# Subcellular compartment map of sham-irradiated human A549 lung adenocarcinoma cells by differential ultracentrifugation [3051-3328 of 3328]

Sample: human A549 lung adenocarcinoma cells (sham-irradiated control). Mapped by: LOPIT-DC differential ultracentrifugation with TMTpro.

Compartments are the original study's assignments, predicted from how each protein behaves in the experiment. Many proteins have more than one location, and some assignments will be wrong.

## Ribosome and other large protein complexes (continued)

| gene | accession | note |
| --- | --- | --- |
| CWF19L1 | Q69YN2 |  |
| DAGLB | Q8NCG7 | UniProt's location: cell membrane |
| DAPK3 | O43293 |  |
| DBR1 | Q9UK59 | UniProt's location: nucleus |
| DCDC2 | Q9UHG0 |  |
| DCP1A | Q9NPI6 |  |
| DCP1B | Q8IZD4 |  |
| DDX1 | Q92499 |  |
| DDX20 | Q9UHI6 |  |
| DDX3X | O00571 |  |
| DDX3Y | O15523 |  |
| DDX6 | P26196 |  |
| DHX36 | Q9H2U1 |  |
| DHX57 | Q6P158 |  |
| DNAAF10 | Q96MX6 | UniProt's location: dynein axonemal particle |
| DNAJC2 | Q99543 |  |
| DOCK5 | Q9H7D0 |  |
| DRG1 | Q9Y295 |  |
| DYNC2I1 | Q8WVS4 |  |
| EDC3 | Q96F86 |  |
| EDC4 | Q6P2E9 |  |
| EEF1A2 | Q05639 | UniProt's location: endoplasmic reticulum |
| EEF1B2 | P24534 |  |
| EEF1D | P29692 | UniProt's location: nucleus |
| EEF1G | P26641 |  |
| EGLN1 | Q9GZT9 |  |
| EIF2A | Q9BY44 |  |
| EIF2AK2 | P19525 |  |
| EIF2S1 | P05198 |  |
| EIF2S2 | P20042 |  |
| EIF2S3 | P41091 |  |
| EIF4ENIF1 | Q9NRA8 |  |
| EIF4G1 | Q04637 |  |
| EIF4G2 | P78344 |  |
| ELMO1 | Q92556 |  |
| ELOA | Q14241 | UniProt's location: nucleus |
| EML1 | O00423 |  |
| EML3 | Q32P44 |  |
| ERI1 | Q8IV48 |  |
| EWSR1 | Q01844 |  |
| FAM98B | Q52LJ0 |  |
| FAM98C | Q17RN3 |  |
| FARSA | Q9Y285 |  |
| FARSB | Q9NSD9 |  |
| FAU | P62861 |  |
| FBXO45 | P0C2W1 | UniProt's location: secreted and postsynaptic cell membrane |
| FKBP3 | Q00688 | UniProt's location: nucleus |
| FRG1 | Q14331 |  |
| GTPBP1 | O00178 |  |
| HSPA14 | Q0VDF9 |  |
| IFRD1 | O00458 |  |
| IFRD2 | Q12894 |  |
| IFT80 | Q9P2H3 |  |
| IFT81 | Q8WYA0 |  |
| IGHMBP2 | P38935 |  |
| KIF1C | O43896 |  |
| KIF2A | O00139 |  |
| KIF5A | Q12840 |  |
| LARP1 | Q6PKG0 |  |
| LARP1B | Q659C4 |  |
| LRCH3 | Q96II8 |  |
| LSM14A | Q8ND56 |  |
| LSM14B | Q9BX40 |  |
| LUZP1 | Q86V48 |  |
| MAP1S | Q66K74 |  |
| MAP4 | P27816 |  |
| MAP7 | Q14244 |  |
| MAP7D1 | Q3KQU3 |  |
| MAP7D3 | Q8IWC1 |  |
| MAP9 | Q49MG5 |  |
| MARK2 | Q7KZI7 |  |
| MARK3 | P27448 |  |
| MEPCE | Q7L2J0 | UniProt's location: nucleus |
| METAP1 | P53582 |  |
| METAP2 | P50579 |  |
| MID1 | O15344 |  |
| MIOS | Q9NXC5 | UniProt's location: lysosome |
| MMTAG2 | Q9BU76 |  |
| MOV10 | Q9HCE1 |  |
| MTCL1 | Q9Y4B5 |  |
| MTHFD1 | P11586 |  |
| MTMR6 | Q9Y217 |  |
| MTMR9 | Q96QG7 |  |
| MTOR | P42345 |  |
| MTUS1 | Q9ULD2 |  |
| MYCBP | Q99417 |  |
| MYCBP2 | O75592 |  |
| NAA20 | P61599 |  |
| NAA25 | Q14CX7 |  |
| NAA30 | Q147X3 |  |
| NAA35 | Q5VZE5 |  |
| NAA40 | Q86UY6 |  |
| NAV3 | Q8IVL0 | UniProt's location: nucleus |
| NCAPD2 | Q15021 |  |
| NCAPG | Q9BPX3 |  |
| NCAPH | Q15003 |  |
| NCOR2 | Q9Y618 | UniProt's location: nucleus |
| NEDD1 | Q8NHV4 |  |
| NELFA | Q9H3P2 | UniProt's location: nucleus |
| NELFB | Q8WX92 | UniProt's location: nucleus |
| NELFCD | Q8IXH7 | UniProt's location: nucleus |
| NELFE | P18615 | UniProt's location: nucleus and chromosome |
| NF1 | P21359 | UniProt's location: nucleus and nucleolus |
| NFX1 | Q12986 | UniProt's location: nucleus |
| NKIRAS2 | Q9NYR9 |  |
| NMD3 | Q96D46 |  |
| NMT1 | P30419 |  |
| OARD1 | Q9Y530 | UniProt's location: nucleus and nucleoplasm |
| OAS3 | Q9Y6K5 |  |
| OTUD4 | Q01804 |  |
| PA2G4 | Q9UQ80 |  |
| PABPC4 | Q13310 |  |
| PAK4 | O96013 |  |
| PARP4 | Q9UKK3 |  |
| PATL1 | Q86TB9 |  |
| PCM1 | Q15154 |  |
| PELO | Q9BRX2 |  |
| PNMA8A | Q86V59 |  |
| POP7 | O75817 |  |
| PPFIBP2 | Q8ND30 |  |
| PRKRA | O75569 |  |
| PRRC2A | P48634 |  |
| PRRC2B | Q5JSZ5 |  |
| PURA | Q00577 | UniProt's location: nucleus |
| PURB | Q96QR8 | UniProt's location: nucleus |
| PYM1 | Q9BRP8 |  |
| RACK1 | P63244 |  |
| RALGAPA1 | Q6GYQ0 |  |
| RALGAPB | Q86X10 |  |
| RBM42 | Q9BTD8 |  |
| RICTOR | Q6R327 | UniProt's location: cell membrane and endoplasmic reticulum |
| RPAP3 | Q9H6T3 |  |
| RPL10 | P27635 |  |
| RPL10A | P62906 |  |
| RPL11 | P62913 |  |
| RPL12 | P30050 |  |
| RPL13 | P26373 |  |
| RPL13A | P40429 |  |
| RPL14 | P50914 |  |
| RPL15 | P61313 |  |
| RPL17 | P18621 |  |
| RPL18 | Q07020 |  |
| RPL18A | Q02543 |  |
| RPL19 | P84098 |  |
| RPL21 | P46778 |  |
| RPL22 | P35268 |  |
| RPL22L1 | Q6P5R6 |  |
| RPL23 | P62829 |  |
| RPL23A | P62750 |  |
| RPL24 | P83731 |  |
| RPL26 | P61254 |  |
| RPL26L1 | Q9UNX3 |  |
| RPL27 | P61353 |  |
| RPL27A | P46776 |  |
| RPL28 | P46779 |  |
| RPL29 | P47914 |  |
| RPL3 | P39023 |  |
| RPL30 | P62888 |  |
| RPL31 | P62899 |  |
| RPL32 | P62910 |  |
| RPL34 | P49207 |  |
| RPL35 | P42766 |  |
| RPL35A | P18077 |  |
| RPL36 | Q9Y3U8 |  |
| RPL36A | P83881 |  |
| RPL36AL | Q969Q0 |  |
| RPL37 | P61927 |  |
| RPL37A | P61513 |  |
| RPL38 | P63173 |  |
| RPL4 | P36578 |  |
| RPL5 | P46777 |  |
| RPL6 | Q02878 |  |
| RPL7 | P18124 |  |
| RPL7A | P62424 |  |
| RPL8 | P62917 |  |
| RPL9 | P32969 |  |
| RPLP0 | P05388 |  |
| RPLP1 | P05386 |  |
| RPLP2 | P05387 |  |
| RPS10 | P46783 |  |
| RPS11 | P62280 |  |
| RPS12 | P25398 |  |
| RPS13 | P62277 |  |
| RPS14 | P62263 |  |
| RPS15 | P62841 |  |
| RPS15A | P62244 |  |
| RPS16 | P62249 |  |
| RPS17 | P08708 |  |
| RPS18 | P62269 |  |
| RPS19 | P39019 |  |
| RPS2 | P15880 |  |
| RPS20 | P60866 |  |
| RPS21 | P63220 |  |
| RPS23 | P62266 |  |
| RPS24 | P62847 |  |
| RPS25 | P62851 |  |
| RPS26 | P62854 |  |
| RPS27 | P42677 |  |
| RPS28 | P62857 |  |
| RPS29 | P62273 |  |
| RPS3 | P23396 |  |
| RPS3A | P61247 |  |
| RPS4X | P62701 |  |
| RPS4Y1 | P22090 |  |
| RPS5 | P46782 |  |
| RPS6 | P62753 |  |
| RPS7 | P62081 |  |
| RPS8 | P62241 |  |
| RPS9 | P46781 |  |
| RPSA | P08865 |  |
| RTCB | Q9Y3I0 |  |
| RTRAF | Q9Y224 |  |
| SAMD9 | Q5K651 |  |
| SEC31A | O94979 |  |
| SECISBP2 | Q96T21 | UniProt's location: nucleus and mitochondrion |
| SECISBP2L | Q93073 |  |
| SERBP1 | Q8NC51 |  |
| SERINC1 | Q9NRX5 | UniProt's location: endoplasmic reticulum |
| SETD3 | Q86TU7 |  |
| SH3D19 | Q5HYK7 |  |
| SH3KBP1 | Q96B97 |  |
| SH3PXD2A | Q5TCZ1 |  |
| SKIC2 | Q15477 |  |
| SKIC3 | Q6PGP7 |  |
| SKIC8 | Q9GZS3 |  |
| SMC2 | O95347 |  |
| SMC4 | Q9NTJ3 |  |
| SMG1 | Q96Q15 |  |
| SMG8 | Q8ND04 |  |
| SMG9 | Q9H0W8 |  |
| SPATS2 | Q86XZ4 |  |
| SPATS2L | Q9NUQ6 |  |
| SREK1IP1 | Q8N9Q2 |  |
| SRP14 | P37108 |  |
| SRPK1 | Q96SB4 |  |
| SRPK2 | P78362 |  |
| STAU1 | O95793 |  |
| SYNGR2 | O43760 |  |
| SYPL1 | Q16563 |  |
| SZT2 | Q5T011 | UniProt's location: lysosome and peroxisome |
| TANC1 | Q9C0D5 | UniProt's location: postsynaptic density |
| TARBP2 | Q15633 |  |
| TCF25 | Q9BQ70 |  |
| TMA16 | Q96EY4 | UniProt's location: nucleus |
| TPT1 | P13693 |  |
| TRIM25 | Q14258 |  |
| TRIM3 | O75382 |  |
| TSPYL5 | Q86VY4 |  |
| TTI1 | O43156 |  |
| TTI2 | Q6NXR4 |  |
| TUBG1 | P23258 |  |
| TUBGCP3 | Q96CW5 |  |
| TUBGCP4 | Q9UGJ1 |  |
| TUT4 | Q5TAX3 |  |
| TUT7 | Q5VYS8 |  |
| UPF2 | Q9HAU5 |  |
| UPF3B | Q9BZI7 |  |
| UPP1 | Q16831 |  |
| URI1 | O94763 |  |
| USP8 | P40818 |  |
| UXT | Q9UBK9 |  |
| VAC14 | Q08AM6 | UniProt's location: endosome membrane and microsome membrane |
| VPS50 | Q96JG6 | UniProt's location: recycling endosome and membrane |
| VPS51 | Q9UID3 | UniProt's location: Golgi and recycling endosome |
| VPS52 | Q8N1B4 | UniProt's location: Golgi and endosome membrane |
| WASL | O00401 |  |
| WDR11 | Q9BZH6 |  |
| WDR7 | Q9Y4E6 |  |
| WDR83 | Q9BRX9 |  |
| WIPF1 | O43516 |  |
| WIPF2 | Q8TF74 |  |
| XRN1 | Q8IZH2 |  |
| YBX1 | P67809 |  |
| YBX3 | P16989 |  |
| YTHDC2 | Q9H6S0 |  |
| ZC2HC1A | Q96GY0 |  |
| ZCCHC17 | Q9NP64 | UniProt's location: nucleus and nucleolus |
| ZMAT3 | Q9HA38 | UniProt's location: nucleus and nucleolus |